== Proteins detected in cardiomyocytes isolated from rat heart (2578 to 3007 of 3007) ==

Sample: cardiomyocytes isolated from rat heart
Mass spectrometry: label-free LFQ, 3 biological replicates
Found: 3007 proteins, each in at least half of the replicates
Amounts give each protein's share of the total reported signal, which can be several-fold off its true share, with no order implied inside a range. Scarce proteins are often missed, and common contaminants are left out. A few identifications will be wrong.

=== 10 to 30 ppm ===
gene_name	protein_id	protein_name
A0A0G2JWG0	A0A0G2JWG0	
Abhd12	Q6AYT7	Lysophosphatidylserine lipase ABHD12
Aif1l	D3ZRD9	Allograft inflammatory factor 1-like
Ank2	F1LM42	Ankyrin 2
Apbb1ip	D3ZDZ1	Amyloid beta A4 precursor protein-binding family B member 1-interacting protein
Arfgef1	D4A631	Brefeldin A-inhibited guanine nucleotide-exchange protein 1
Armc8	F1M943	Armadillo repeat-containing protein 8
Armt1	Q6AYT5	Damage-control phosphatase ARMT1
Ascc2	D3ZPJ9	Activating signal cointegrator 1 complex subunit 2
Atp6ap2	Q6AXS4	Renin receptor
Bak1	Q9JK59	
Bid	Q9JLT6	BH3-interacting domain death agonist
Bpnt2	D4AD37	Golgi-resident adenosine 3',5'-bisphosphate 3'-phosphatase
Bsdc1	D4A3M7	BSD domain containing 1
Carmil1	A0A0G2JXG7	Capping protein regulator and myosin 1 linker 1
Ccar1	D4A2P1	Cell division cycle and apoptosis regulator protein 1
Ccn1	Q9ES72	CCN family member 1
Cdk6	F1MA87	cyclin-dependent kinase
Chchd4	Q5BJN5	Mitochondrial intermembrane space import and assembly protein 40
Chchd6	D4A7N1	MICOS complex subunit Mic25
Chm	P37727	Rab proteins geranylgeranyltransferase component A 1
Clcc1	Q9WU61	Chloride channel CLIC-like protein 1
Clybl	Q5I0K3	Citramalyl-CoA lyase, mitochondrial
Cnpy3	G3V828	Protein canopy homolog 3
Cog7	Q3T1G7	Conserved oligomeric Golgi complex subunit 7
Cog8	B5DF86	
Cp	P13635	Ceruloplasmin
Cybc1	Q6AYA6	Cytochrome b-245 chaperone 1
Ddi2	Q4V8J5	DNA-damage inducible protein 2
Ddrgk1	D3ZAS9	DDRGK domain-containing protein 1
Dennd10	F1LNS2	DENN domain containing 10
Dlgap4	P97839	Disks large-associated protein 4
Dnaaf5	G3V943	Dynein, axonemal, assembly factor 5
Dus3l	Q3KRC5	tRNA-dihydrouridine(47) synthase [NAD(P)(+)]-like
Dvl2	D3ZB71	Dishevelled segment polarity protein 2
Erlec1	D3ZF97	Endoplasmic reticulum lectin
F7F163	F7F163	
Fadd	Q8R2E7	FAS-associated death domain protein
Fahd1	Q6AYQ8	Oxaloacetate tautomerase FAHD1, mitochondrial
Fkbp15	D4AE06	Peptidyl-prolyl cis-trans isomerase
Fkbp5	Q5U2T9	
Fmr1	Q80WE1	Fragile X messenger ribonucleoprotein 1
Galk2	Q5XIG6	N-acetylgalactosamine kinase
Galnt1	Q10473	Polypeptide N-acetylgalactosaminyltransferase 1
Galnt2	A0A0G2JU25	Polypeptide N-acetylgalactosaminyltransferase
Gatm	P50442	Glycine amidinotransferase, mitochondrial
Gstk1	P24473	Glutathione S-transferase kappa 1
Hars2	F1M9C9	histidine--tRNA ligase
Hdac1	Q4QQW4	Histone deacetylase 1
Irf2bp2	M0R9Z5	
Itpr1	P29994	Inositol 1,4,5-trisphosphate-gated calcium channel ITPR1
Lactb2	Q561R9	Endoribonuclease LACTB2
Laptm4a	Q6P501	Lysosomal-associated transmembrane protein 4A
Larp4b	A0A0G2K4I2	La ribonucleoprotein 4B
Lrrfip2	Q4V7E8	Leucine-rich repeat flightless-interacting protein 2
Lsm7	D4A2D8	
Man1b1	B2GUY0	Endoplasmic reticulum mannosyl-oligosaccharide 1,2-alpha-mannosidase
Mcrip1	B0BN72	Mapk-regulated corepressor-interacting protein 1
Mgmt	P24528	Methylated-DNA--protein-cysteine methyltransferase
Mgst3	D4ADS4	Microsomal glutathione S-transferase 3
Mical1	D3ZBP4	[F-actin]-monooxygenase MICAL1
Mrpl16	Q5M818	Large ribosomal subunit protein uL16m
Mrpl47	Q3B8R7	
Mrps15	Q5XI37	Small ribosomal subunit protein uS15m
Mrps6	F1M6D0	Small ribosomal subunit protein bS6m
Mtfp1	Q5XIG9	
Mtrex	D4AE49	Exosome RNA helicase MTR4
Mylk	A0A0G2K0Q7	Myosin light chain kinase, smooth muscle
Myzap	Q5EB94	Myocardial zonula adherens protein
Nherf1	Q9JJ19	Na(+)/H(+) exchange regulatory cofactor NHE-RF1
Nlrx1	Q5FVQ8	NLR family member X1
Nradd	Q8K5A9	Death domain-containing membrane protein NRADD
Nudt3	Q566C7	Diphosphoinositol polyphosphate phosphohydrolase 1
Nxn	D4A0M2	Nucleoredoxin
Olr1	O70156	Oxidized low-density lipoprotein receptor 1
Pde12	Q6AXQ5	2',5'-phosphodiesterase 12
Pde4d	P14270	3',5'-cyclic-AMP phosphodiesterase 4D
Pef1	Q641Z8	Peflin
Pigk	Q5XIP2	
Plxna4	D3ZES7	Plexin-A4
Pnpla6	D3ZRF6	Patatin-like phospholipase domain containing 6
Ppp4c	Q5BJ92	Serine/threonine-protein phosphatase 4 catalytic subunit
Ppp6r2	A0A0G2JV49	Protein phosphatase 6, regulatory subunit 2
Prkaa2	Q09137	5'-AMP-activated protein kinase catalytic subunit alpha-2
Ptpn1	P20417	Tyrosine-protein phosphatase non-receptor type 1
Pycard	G3V8L1	PYD and CARD domain containing
Rab4a	P05714	Ras-related protein Rab-4A
Rabac1	O35394	Prenylated Rab acceptor protein 1
Rasal2	A0A0G2JTA7	RAS protein activator like 2
Rbm25	F1LT30	RNA binding motif protein 25
Rbms1	Q5PQP1	RNA-binding motif, single-stranded-interacting protein 1
Retreg3	B2GV94	Fam134c protein
Rhot2	Q7TSA0	Mitochondrial Rho GTPase 2
Ric8a	Q80ZG1	Chaperone Ric-8A
Rprd1b	B5DEK0	Regulation of nuclear pre-mRNA domain-containing protein
Rtn4ip1	B2GUZ6	
Sec61gl2	A0A0G2K7E7	Protein transport protein Sec61 subunit gamma
Sema3c	F7FHT4	Semaphorin-3C
Septin6	B5DFG5	Septin
Sgpl1	Q8CHN6	Sphingosine-1-phosphate lyase 1
Sh3pxd2a	D3ZMW5	
Sigmar1	Q9R0C9	Sigma non-opioid intracellular receptor 1
Slc2a3	Q07647	Solute carrier family 2, facilitated glucose transporter member 3
Smpd1	Q5XIA6	Sphingomyelin phosphodiesterase
Snf8	Q5RK19	Vacuolar-sorting protein SNF8
Snrpa1	D3ZZR5	Small nuclear ribonucleoprotein polypeptide A'
Snrpf	D4AAT4	Small nuclear ribonucleoprotein F
Snx17	Q6AYS6	Sorting nexin-17
Spcs2	D3ZD11	Signal peptidase complex subunit 2
Srrm1	B2RYB3	Serine/arginine repetitive matrix protein 1
Stx7	O70257	Syntaxin-7
Stx8	Q9Z2Q7	Syntaxin-8
Supt5h	E9PTB2	Transcription elongation factor SPT5
Swap70	D3ZRE7	Switching B-cell complex subunit SWAP70
Tbc1d23	D4AAH9	TBC1 domain family member 23
Tfam	Q91ZW1	Transcription factor A, mitochondrial
Tial1	Q5BJN3	Nucleolysin TIAR
Tmem106b	Q6AYA5	Transmembrane protein 106B
Tmem119	B2RYL3	
Tram1	Q5XI41	Translocating chain-associated membrane protein 1
Ttn	D4A8Y1	Titin
Tubgcp2	B2RYP8	
Ube2v2	Q7M767	Ubiquitin-conjugating enzyme E2 variant 2
Ubl7	Q6AY24	Ubiquitin-like protein 7
Use1	F1LQ22	Vesicle transport protein USE1
Usp19	Q6J1Y9	Ubiquitin carboxyl-terminal hydrolase 19
Usp28	D3ZJ96	Ubiquitin carboxyl-terminal hydrolase 28
Vps28	B5DEN9	Vacuolar protein sorting-associated protein 28 homolog
Vps36	P0C0A2	Vacuolar protein-sorting-associated protein 36
Vti1a	Q9JI51	Vesicle transport through interaction with t-SNAREs homolog 1A
Vwa8	A0A0G2K3W1	von Willebrand factor A domain-containing protein 8
Zc3hav1	Q8K3Y6	Zinc finger CCCH-type antiviral protein 1

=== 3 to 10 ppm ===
gene	protein_id	protein_name
2510039O18Rikl	D3ZLT7	RIKEN cDNA 2510039O18 gene like
A0A0G2K763	A0A0G2K763	
Abcc1	Q8CG09	Multidrug resistance-associated protein 1
Abcc4	F1M3J4	ATP-binding cassette subfamily C member 4
Abhd4	D3ZAW4	(Lyso)-N-acylphosphatidylethanolamine lipase
Adam9	E9PTA4	ADAM metallopeptidase domain 9
Add3	Q62847	Gamma-adducin
Alcam	O35112	CD166 antigen
Angel2	F1LT13	Angel homolog 2
Anln	D4A0V6	Anillin
Ap1s1	B5DFI3	
Apaf1	Q9EPV5	Apoptotic protease-activating factor 1
Apip	D3ZUI1	Methylthioribulose-1-phosphate dehydratase
Arf6	P62332	ADP-ribosylation factor 6
Arhgap18	F1LXP8	Rho GTPase-activating protein 18
Arhgef40	A0A0G2JZE7	Rho guanine nucleotide exchange factor 40
Arih1	D3ZXL1	E3 ubiquitin-protein ligase ARIH1
Arih2	D3ZJB8	E3 ubiquitin-protein ligase ARIH2
Armh3	D3ZZE3	Armadillo-like helical domain containing 3
Art4	F1MA10	NAD(P)(+)--arginine ADP-ribosyltransferase
As3mt	Q8VHT6	Arsenite methyltransferase
Atg4b	A0A0G2QC33	Cysteine protease ATG4B
Atp6ap1	O54715	V-type proton ATPase subunit S1
Bcap29	Q5XIU4	B-cell receptor-associated protein
Bloc1s4	G3V6R9	Biogenesis of lysosomal organelles complex 1 subunit 4
Bri3bp	Q5U3Z5	Bri3 binding protein
Bud31	O70454	Protein BUD31 homolog
Ca3	P14141	Carbonic anhydrase 3
Cacna2d1	P54290	Voltage-dependent calcium channel subunit alpha-2/delta-1
Calhm2	Q5RJQ8	Calcium homeostasis modulator protein 2
Carm1	D3ZEG8	Translocase of inner mitochondrial membrane 29
Casp3	P55213	Caspase-3
Cavin3	Q9Z1H9	Caveolae-associated protein 3
Cbfb	Q66HA7	Core-binding factor subunit beta
Cbr3	B2GV72	Carbonyl reductase [NADPH] 3
Ccdc50	Q810U0	Coiled-coil domain-containing protein 50
Ccdc88a	D3ZYD7	Coiled coil domain containing 88A
Ccdc91	Q6AY97	Coiled-coil domain-containing protein 91
Cd82	O70352	CD82 antigen
Cdk2	Q63699	Cyclin-dependent kinase 2
Cert1	D4ACN6	Ceramide transfer protein
Cnot9	Q5PQL2	CCR4-NOT transcription complex subunit 9
Coasy	Q5XIA5	Bifunctional coenzyme A synthase
Col11a1	P20909	Collagen alpha-1(XI) chain
Cops7b	D3ZU52	COP9 signalosome subunit 7B
Coq5	Q4G064	2-methoxy-6-polyprenyl-1,4-benzoquinol methylase, mitochondrial
Coq8b	Q6AY19	Atypical kinase COQ8B, mitochondrial
Creld1	Q4V7F2	Protein disulfide isomerase Creld1
Crot	P11466	Peroxisomal carnitine O-octanoyltransferase
Csnk1a1	P97633	Casein kinase I isoform alpha
Ctbs	Q01460	Di-N-acetylchitobiase
Cthrc1	Q8CG08	Collagen triple helix repeat-containing protein 1
Ctif	A0A0G2JZZ3	Cap binding complex dependent translation initiation factor
Ctnnbl1	Q4V8K2	Beta-catenin-like protein 1
Dapk3	O88764	Death-associated protein kinase 3
Dcbld2	Q91ZV2	Discoidin, CUB and LCCL domain-containing protein 2
Dctn5	G3V8C0	Dynactin subunit 5
Ddx42	D4A031	ATP-dependent RNA helicase DDX42
Derl1	F7FNS3	
Dhps	Q6AY53	Deoxyhypusine synthase
Dhx36	D4A2Z8	ATP-dependent DNA/RNA helicase DHX36
Dnajb5	D3ZB76	Heat shock cognate 40
Dnajc7	G3V8B8	DnaJ homolog subfamily C member 7
Dpy19l1	D4AD75	Protein C-mannosyl-transferase DPY19L1
Eci3	A0A0G2K277	Enoyl-CoA delta isomerase 2
Eif2ak2	Q63184	Interferon-induced, double-stranded RNA-activated protein kinase
Elp5	Q6IUP3	Elongator complex protein 5
Emilin1	D3Z9E1	Elastin microfibril interfacer 1
Ep400	D3ZQ89	E1A-binding protein p400
Ephb4	M0RDA4	Receptor protein-tyrosine kinase
Erbin	M0R9T2	Erbb2 interacting protein
Exoc6b	A0A0G2JYR1	Exocyst complex component
Exoc7	O54922	Exocyst complex component 7
Fam111a	D4A8N0	FAM111 trypsin like peptidase A
Fez2	P97578	Fasciculation and elongation protein zeta-2
Fhl3	D3ZPF0	Four and a half LIM domains 3
Fntb	Q02293	Protein farnesyltransferase subunit beta
Frrs1	D4A8Z3	Ferric-chelate reductase 1
Fv1	F1LMA5	Friend virus susceptibility 1
Gabarap/Gabarapl1	P60517	Gamma-aminobutyric acid receptor-associated protein
Gabarapl2	P60522	Gamma-aminobutyric acid receptor-associated protein-like 2
Galm	Q66HG4	Galactose mutarotase
Gata4	P46152	Transcription factor GATA-4
Gca	D3ZYI0	Grancalcin
Gfm2	Q5BJP6	Ribosome-releasing factor 2, mitochondrial
Gga1	Q5FVF3	Golgi associated, gamma adaptin ear containing, ARF binding protein 1
Gja1	P08050	Gap junction alpha-1 protein
Gla	D3ZJF9	Alpha-galactosidase
Glmn	D3ZKQ3	Glomulin, FKBP associated protein
Gnai3	P08753	Guanine nucleotide-binding protein G(i) subunit alpha-3
Golm1	D4AEL2	Golgi membrane protein 1
Gorasp1	O35254	Golgi reassembly-stacking protein 1
Gpc6	A0A096MJY1	Glypican 6
Grwd1	Q5XI13	Glutamate-rich WD repeat-containing protein 1
Gstt2	P30713	Glutathione S-transferase theta-2
Hat1	Q5M939	Histone acetyltransferase type B catalytic subunit
Hax1	Q7TSE9	HCLS1-associated protein X-1
Hddc3	D4A500	Guanosine-3',5'-bis(diphosphate) 3'-pyrophosphohydrolase MESH1
Hdhd5	D3ZQB6	Haloacid dehalogenase like hydrolase domain containing 5
Heatr3	D3ZV81	HEAT repeat-containing protein 3
Heatr5b	F1LST0	HEAT repeat-containing protein 5B
Hexim1	Q5M9G1	Protein HEXIM1
Homer3	Q9Z2X5	Homer protein homolog 3
Hsd17b11	Q6AYS8	Estradiol 17-beta-dehydrogenase 11
Hspa13	O35162	Heat shock 70 kDa protein 13
Htatip2	A0A0G2QC15	Protein HTATIP2
Ifi30	Q499T2	Gamma-interferon-inducible lysosomal thiol reductase
Inpp5a	D3ZZX1	Inositol polyphosphate-5-phosphatase A
Ipo11	M0R8E8	
Isyna1	Q6AYK3	Inositol-3-phosphate synthase 1
Itgb2	B2RYB8	Integrin beta
Jagn1	Q4KM64	Protein jagunal homolog 1
Kank1	D4AE58	KN motif and ankyrin repeat domains 1
Kdelr3	F1LPB5	ER lumen protein-retaining receptor
Kdm3b	M0RDF1	Lysine-specific demethylase
Kif2a	Q9WV63	Kinesin-like protein KIF2A
Lage3	D3ZPW6	
Llgl1	Q8K4K5	Lethal(2) giant larvae protein homolog 1
Lmod1	A0A0G2K0D3	Leiomodin-1
LOC100909715	M0R621	
Lpgat1l1	Q6TXI6	LRRGT00013
Lpl	Q06000	Lipoprotein lipase
Lrba	A0A0G2JYI0	Lipopolysaccharide-responsive and beige-like anchor protein
Lrrc1	G3V6R4	Leucine-rich repeat-containing protein 1
Lsm14a	A0A0G2JUK2	LSM14A mRNA processing body assembly factor
Lsm6	D3ZG07	U6 snRNA-associated Sm-like protein LSm6
Luzp1	Q9ESV1	Leucine zipper protein 1
Magoh	Q27W02	Protein mago nashi homolog
Mapre3	Q5XIT1	Microtubule-associated protein RP/EB family member 3
Marf1	Q8VIG2	Meiosis regulator and mRNA stability factor 1
Mbd3	F7EY92	Methyl-CpG binding domain protein 3
Mbnl1	F1M9N4	Muscleblind-like splicing regulator 1
Mef2a	Q2MJT0	Myocyte-specific enhancer factor 2A
Mest	Q6P5P5	Mesoderm-specific transcript homolog protein
Mfn1	Q8R4Z9	Mitofusin-1
Miga2	D3Z899	Mitoguardin 2
Mmab	M0R959	Metabolism of cobalamin associated B
Mmp2	P33436	72 kDa type IV collagenase
Mob2	D3ZLX3	MOB kinase activator 2
Morf4l1	Q6AYU1	Mortality factor 4-like protein 1
Mospd2	A0A0G2K8D1	Motile sperm domain-containing protein 2
Mov10	D3ZUC2	RNA helicase
Mrpl24	Q66H47	Large ribosomal subunit protein uL24m
Mrpl32	D4AEG6	Large ribosomal subunit protein bL32m
Mrps17	D3ZTR1	
Mtch1	B0BN30	Mitochondrial carrier homolog 1
Mtmr1	D3ZKK5	phosphatidylinositol-3,5-bisphosphate 3-phosphatase
Naa30	D3ZWS6	N-alpha-acetyltransferase 30
Naprt	Q6XQN1	Nicotinate phosphoribosyltransferase
Nck1	A0A0G2JUA7	NCK adaptor protein 1
Ndufaf7	Q5XI79	Protein arginine methyltransferase NDUFAF7, mitochondrial
Nelfb	D4ACV0	Negative elongation factor complex member B
Neu1	Q99PW3	Sialidase-1
Nfkb1	Q63369	Nuclear factor NF-kappa-B p105 subunit
Nipsnap3b	Q5M949	Nipsnap homolog 3A (C. elegans)
Notch2	Q9QW30	Neurogenic locus notch homolog protein 2
Nr3c1	P06536	Glucocorticoid receptor
Nt5c3a	B2GUX5	5-nucleotidase
Ntpcr	D4A478	Nucleoside-triphosphatase, cancer-related
Nucks1	Q9EPJ0	Nuclear ubiquitous casein and cyclin-dependent kinase substrate 1
Nup88	O08658	Nuclear pore complex protein Nup88
Optn	Q8R5M4	Optineurin
Ormdl3	Q6QI25	ORM1-like protein 3
Os9	Q5RKH6	Protein OS-9
Otud6b	D3ZGY2	ubiquitinyl hydrolase 1
P3h4	Q64375	Endoplasmic reticulum protein SC65
P4ha3	Q6W3E9	Prolyl 4-hydroxylase subunit alpha-3
Pak1	P35465	Serine/threonine-protein kinase PAK 1
Pcdh7	Q68HB8	
Pcid2	F1MAF5	PCI domain-containing protein 2
Pex16	D3ZGV2	Peroxisomal membrane protein PEX16
Pgp	D3ZDK7	Glycerol-3-phosphate phosphatase
Phax	Q63068	Phosphorylated adapter RNA export protein
Phkb	A0A0G2K9C8	Phosphorylase b kinase regulatory subunit
Phykpl	A0A0G2KB65	5-phosphohydroxy-L-lysine phospho-lyase
Pik3r1	Q63787	Phosphatidylinositol 3-kinase regulatory subunit alpha
Pip4k2c	O88370	Phosphatidylinositol 5-phosphate 4-kinase type-2 gamma
Pkn2	O08874	Serine/threonine-protein kinase N2
Plcd3	D4A978	Phosphoinositide phospholipase C
Plscr3	Q6QBQ4	Phospholipid scramblase 3
Pnkd	B4F7D2	PNKD metallo-beta-lactamase domain containing
Pno1	Q6VBQ8	RNA-binding protein PNO1
Poglut2	B5DFA5	Protein O-glucosyltransferase 2
Polr2b	G3V8Y5	DNA-directed RNA polymerase
Pomp	A5HKJ3	Proteasome maturation protein
Ppp1r14a	Q99MC0	Protein phosphatase 1 regulatory subunit 14A
Ppp1r3a	D3ZM60	Protein phosphatase 1, regulatory subunit 3A
Prkacb	P68182	cAMP-dependent protein kinase catalytic subunit beta
Psen2	O88777	Presenilin-2
Ptgfrn	Q62786	Prostaglandin F2 receptor negative regulator
Ptprm	A0A0G2K8V0	Protein-tyrosine-phosphatase
R3hcc1	F1LZB0	R3H domain and coiled-coil containing 1
Rab34	Q5U1Y1	Ras-related protein Rab-34
Rab35	Q5U316	Ras-related protein Rab-35
Rab4b	P51146	Ras-related protein Rab-4B
Rabep2	Q62835	Rab GTPase-binding effector protein 2
Rabgef1	G3V631	
Rad50	Q9JIL8	DNA repair protein RAD50
Rbpms2	B5DFF2	RNA binding protein, mRNA processing factor 2
RGD1302996	Q6MG12	Uncharacterized protein C6orf136 homolog
Rin1	P97680	Ras and Rab interactor 1
Rin3	D3ZFZ0	Ras and Rab interactor 3
Ripor1	Q4FZU8	Rho family-interacting cell polarization regulator 1
Rnmt	Q5U2U7	mRNA cap guanine-N(7) methyltransferase
Rpl37a	P61515	Large ribosomal subunit protein eL43
Rragc	Q0D2L6	Ras-related GTP-binding protein
Saal1	A0A0G2JUP9	Protein SAAL1
Sbf1	M0RAP5	SET binding factor 1
Scyl2	D4A1Y0	SCY1-like protein 2
Sel1l	Q80Z70	Protein sel-1 homolog 1
Selenon	F1LTZ2	Selenoprotein N
Serhl2	D4A071	Serine hydrolase-like 2
Setd7	D4ADE5	Histone-lysine N-methyltransferase SETD7
Sgcb	D4A5E5	Beta-sarcoglycan
Sh3kbp1	Q925Q9	SH3 domain-containing kinase-binding protein 1
Slc29a1	O54698	Equilibrative nucleoside transporter 1
Slc30a7	Q5BJM8	Zinc transporter 7
Slc44a1	Q8VII6	Choline transporter-like protein 1
Slc66a3	G3V6N5	Solute carrier family 66 member 3
Smad2/Smad3/Smad9	O70436	Mothers against decapentaplegic homolog 2
Smarcad1	D3Z9Z9	SWI/SNF-related matrix-associated actin-dependent regulator of chromatin subfamily A containing DEAD/H box 1
Smarcd3	Q5U3Y2	SWI/SNF related, matrix associated, actin dependent regulator of chromatin, subfamily d, member 3
Smc2	D4A5Q2	Structural maintenance of chromosomes protein
Smc3	P97690	Structural maintenance of chromosomes protein 3
Snrpc	D3ZCL3	U1 small nuclear ribonucleoprotein C
Sntb2	D3ZMX6	Beta-2-syntrophin
Snx8	D3ZUJ9	Sorting nexin-8
Spry2	Q5HZA2	Protein sprouty homolog 2
Spryd7	Q5M7T2	SPRY domain-containing protein 7
Sptlc1	D4A2H2	Serine palmitoyltransferase 1
Srgap2	D4A208	SLIT-ROBO Rho GTPase-activating protein 2
Ssbp1	P28042	Single-stranded DNA-binding protein, mitochondrial
Stag2	D3ZXT2	Cohesin subunit SA
Stard5	D3ZN38	StAR-related lipid transfer protein 5
Stk3	O54748	Serine/threonine-protein kinase 3
Stk38l	A4GW50	non-specific serine/threonine protein kinase
Stk39	O88506	STE20/SPS1-related proline-alanine-rich protein kinase
Suox	Q07116	Sulfite oxidase, mitochondrial
Sync	D3ZM91	Syncoilin, intermediate filament protein
Szrd1	Q5XIA2	SUZ RNA-binding domain-containing
Taok1	O88664	Serine/threonine-protein kinase TAO1
Tars3	Q5XI17	threonine--tRNA ligase
Tbc1d8b	A0A0G2K9M5	TBC1 domain family member 8B
Thrap3	Q5M7V8	Thyroid hormone receptor-associated protein 3
Tigar	Q566D2	RCG30218, isoform CRA_b
Tkfc	Q4KLZ6	Triokinase/FMN cyclase
Tmed1	Q5BK85	Transmembrane emp24 domain-containing protein 1
Tmem164	D3ZFX1	Transmembrane protein 164
Tmem245	D3ZXD8	Transmembrane protein 245
Tmem59	D3ZTP3	Transmembrane protein 59
Tmf1	A0A0G2JZ48	TATA element modulatory factor 1
Tpbg	Q5PQV5	Trophoblast glycoprotein
Tpmt	Q9Z0T0	Thiopurine S-methyltransferase
Tra2b	P62997	Transformer-2 protein homolog beta
Tradd	D3ZZC5	Tumor necrosis factor receptor type 1-associated DEATH domain protein
Trappc6b	D3ZES2	Trafficking protein particle complex subunit 6B
Trim26	P62603	Tripartite motif-containing protein 26
Trim3	O70277	Tripartite motif-containing protein 3
Trim5	Q6AYT1	Tripartite motif-containing 5
Tsc2	P49816	Tuberin
Tsc22d2	A0A0G2K4L6	TSC22 domain family, member 2
Ttc38	D4ACL2	Tetratricopeptide repeat protein 38
Ttyh3	D4A383	Protein tweety homolog
Tyms	P45352	Thymidylate synthase
Ubac1	Q5XIR9	Ubiquitin-associated domain-containing protein 1
Ube2j1	A0A096MKH4	Ubiquitin-conjugating enzyme E2, J1
Ube2q2l	D4ADP2	
Ubr2	A0A0G2K1U4	E3 ubiquitin-protein ligase
Ubr3	D4A7F0	E3 ubiquitin-protein ligase
Ubxn7	M0R9B9	UBX domain-containing protein 7
Usp39	B2GV41	Ubiquitin carboxyl-terminal hydrolase 39
Vamp7	Q9JHW5	Vesicle-associated membrane protein 7
Vmp1	Q91ZQ0	Vacuole membrane protein 1
Vps53	B4F763	Vacuolar protein sorting-associated protein 53 homolog
Wdr11	D3Z9L5	WD repeat domain 11
Zfp330	D3ZSN4	Zinc finger protein 330
Zfp598	D3ZR64	RING-type E3 ubiquitin transferase
Zng1	Q99MB4	Zinc-regulated GTPase metalloprotein activator 1

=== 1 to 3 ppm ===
symbol	protein_id	protein_name
Acbd6	Q5RJK8	Acyl-CoA-binding domain-containing protein 6
Afdn	O35889	Afadin
Alpk3	D3ZH28	Alpha-protein kinase 3
Atp7a	P70705	Copper-transporting ATPase 1
Commd10	Q68FS9	COMM domain containing 10
Dop1b	A0A0G2JXD9	DOP1 leucine zipper like protein B
Epb41l1	Q9WTP0	Band 4.1-like protein 1
Hectd3	F1LVZ9	E3 ubiquitin-protein ligase HECTD3
Insr/Igf1r	P15127	Insulin receptor
Mcc	A0A0G2K6G7	MCC regulator of WNT signaling pathway
Nhsl1	A0A0G2JZL4	NHS-like 1
Papss2	B5DFH4	3'-phosphoadenosine 5'-phosphosulfate synthase 2
Parp14	F1LZ05	Poly [ADP-ribose] polymerase
Pdzd8	D3ZXY2	PDZ domain-containing protein 8
Plpp1	O08564	Phospholipid phosphatase 1
Sbno1	Q5BJL5	Protein strawberry notch homolog 1
Scd2/Scd1	Q6P7B9	Stearoyl-CoA desaturase 2
Sympk	F1LSH0	Symplekin
Tacc1	D4A927	Transforming, acidic coiled-coil containing protein 1
Ulk3	D3ZHP7	Serine/threonine-protein kinase ULK3